## Nitrososphaera viennensis NVIE_0759 Putative amidophosphoribosyltransferase

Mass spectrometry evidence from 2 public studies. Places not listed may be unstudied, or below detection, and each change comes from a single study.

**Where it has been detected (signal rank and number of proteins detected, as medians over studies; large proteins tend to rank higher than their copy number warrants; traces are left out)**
* cultured cells	#560 of 1100 (2 studies, 400 to 720)

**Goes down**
* Nitrososphaera viennensis strain EN76 cultures | 0.1 mM vs 2 mM inorganic carbon, with catalase | 1.6x (n=9)
* Nitrososphaera viennensis strain EN76 cultures | 0 mM vs 0.25 mM inorganic carbon, with pyruvate | 2.6x (n=5)